## Smc1a (Structural maintenance of chromosomes protein 1A), Rattus norvegicus

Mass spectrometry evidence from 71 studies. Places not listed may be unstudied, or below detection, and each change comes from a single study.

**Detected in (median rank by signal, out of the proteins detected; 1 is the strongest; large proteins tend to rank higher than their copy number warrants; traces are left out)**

• R28 cells	no. 42 of 4200 (1 study)
• INS-1 cells	no. 190 of 5000 (1 study)
• INS-1 832/13 cells	no. 170 of 3200 (1 study)
• neurointermediate lobe of pituitary	no. 300 of 7400 (2 studies, 220 to 370)
• heart primordium	no. 340 of 7200 (1 study)
• thymus	no. 320 of 3800 (1 study)
• primitive heart tube	no. 440 of 7100 (1 study)
• INS-1E cells	no. 770 of 6300 (2 studies, 250 to 1300)
• muscle	no. 410 of 1400 (1 study)
• biotube graft	no. 440 of 1600 (1 study)
• lateral septum	no. 690 of 3800 (1 study)
• NR8383 macrophages	no. 440 of 1300 (1 study)
• oligodendrocyte precursor cells	no. 720 of 3400 (1 study)
• frontal cortex	no. 1000 of 6700 (1 study)
• C6 cells	no. 530 of 1300 (1 study)
• spleen	no. 750 of 2600 (1 study)
• astrocytes	no. 910 of 3700 (1 study)
• NR8383 cells	no. 930 of 3700 (2 studies, 250 to 1600)
• glomerulus	no. 1200 of 6200 (1 study)
• heart ventricle	no. 790 of 2100 (1 study)
• ependymal cells	no. 620 of 1100 (1 study)
• RCS cells	no. 1100 of 3400 (1 study)
• lung	no. 1400 of 5100 (3 studies, 1200 to 1800)
• left atrium	no. 1500 of 5600 (1 study)
• cortical neurons	no. 1400 of 4700 (1 study)
• right atrium	no. 1600 of 5700 (1 study)
• heart left ventricle	no. 1200 of 3300 (4 studies, 210 to 1800)
• cardiomyocyte-neuron co-culture	no. 1100 of 2500 (1 study)
• kidney	no. 1600 of 5100 (5 studies, 740 to 2700)
• right ventricle	no. 1700 of 5300 (1 study)
• cardiomyocytes	no. 1700 of 4700 (2 studies, 960 to 2400)
• spinal cord	no. 2000 of 6600 (3 studies, 1700 to 3600)
• left ventricle	no. 1900 of 5400 (1 study)
• nucleus accumbens	no. 2000 of 5900 (2 studies, 1300 to 2600)
• heart	no. 1700 of 4500 (6 studies, 650 to 3200)
• kidney tubules	no. 2000 of 5900 (1 study)
• atrial cardiomyocytes	no. 1800 of 4400 (1 study)
• hippocampus	no. 2000 of 5200 (6 studies, 1100 to 4400)
• liver	no. 1700 of 3500 (9 studies, middle half 1000 to 2100)
• cerebellum molecular layer	no. 2100 of 5100 (1 study)
• Sertoli cells	no. 1900 of 4400 (1 study)
• PC12 cells	no. 1500 of 2700 (2 studies, 1000 to 2100)
• bone marrow mesenchymal stromal cells	no. 2600 of 7300 (1 study)
• medial prefrontal cortex	no. 2100 of 4500 (1 study)
• cultured neuronal cells	no. 2700 of 6300 (1 study)
• brain	no. 2000 of 3200 (3 studies, 1400 to 2200)
• prostate	no. 2100 of 3900 (1 study)
• cerebral cortex	no. 2400 of 3900 (1 study)
• skeletal muscle	no. 2300 of 3400 (1 study)
• cerebellar white matter	no. 2700 of 4900 (1 study)
• trigeminal ganglion	no. 2800 of 4800 (1 study)
• submandibular gland	no. 2800 of 4700 (1 study)

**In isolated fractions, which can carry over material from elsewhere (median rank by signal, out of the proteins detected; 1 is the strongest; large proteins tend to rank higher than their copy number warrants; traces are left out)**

• INS-1E cells, nucleus	no. 640 of 9300 (1 study)
• INS-1E cells, membranes	no. 650 of 9300 (1 study)
• L6 myoblasts, membranes	no. 640 of 6200 (1 study)

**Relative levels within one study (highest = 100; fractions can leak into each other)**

• spleen 100, lung 50, kidney 29, heart 24, down to testis 11
• lung 100, skeletal muscle 61, kidney 59, testis 29
• fractions of INS-1E cells: nucleus 100, membranes 63, whole 27, cytoplasm 6

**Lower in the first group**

• 6 days of differentiation vs undifferentiated — primary oligodendrocyte precursor cells from neonatal rat cortex, differentiated in culture — 1.7x (n=2)

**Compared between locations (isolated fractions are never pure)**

• defect callus with scaffold vs contralateral bone, diabetic rats, 21 days — femoral bone tissue of rats — 1.3x lower (n=4)
• cytoplasm vs total lysate — Rattus norvegicus INS-1E cells — 6.1x lower (n=3)
• membrane fraction vs total lysate — Rattus norvegicus INS-1E cells — 1.8x higher (n=3)
• nucleus vs total lysate — Rattus norvegicus INS-1E cells — 3.5x higher (n=3)
• tubules vs glomeruli, after ex vivo perifusion — Rattus norvegicus — 2.2x lower (n=3)
• lung vs kidney — Rattus norvegicus — 1.6x higher (n=4)
• skeletal muscle vs liver, both fresh frozen — Rattus norvegicus — 3x higher (n=4)
• testis vs liver, both fresh frozen — Rattus norvegicus — 1.7x lower (n=4)
• testis vs kidney — Rattus norvegicus — 2x lower (n=4)